## Staphylococcus aureus queF (NADPH-dependent 7-cyano-7-deazaguanine reductase)

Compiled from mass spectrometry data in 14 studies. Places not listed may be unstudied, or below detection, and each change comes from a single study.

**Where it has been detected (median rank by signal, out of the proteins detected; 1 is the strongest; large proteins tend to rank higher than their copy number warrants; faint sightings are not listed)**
• cultured cells — #720 of 1500 (11 studies, middle half 500 to 810)

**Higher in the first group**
• Staphylococcus aureus USA300 JE2 strains grown in Mueller-Hinton broth; monensin-resistant mutant 3 vs susceptible parent strain: 1.5× (n=2)

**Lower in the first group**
• Staphylococcus aureus JE2 (MRSA) cultures grown on agar; growth in milk vs growth on BHI: 3.1× (n=5)
• Staphylococcus aureus JE2 (MRSA) cultures grown on agar; growth in milk vs growth on bovine serum: 3.4× (n=5)

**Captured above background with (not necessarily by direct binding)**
• probe-labelled Staphylococcus aureus USA300 cells, avidin pull-down; probe Cl-PM-P1 10 µM vs DMSO: 5.2× (n=4)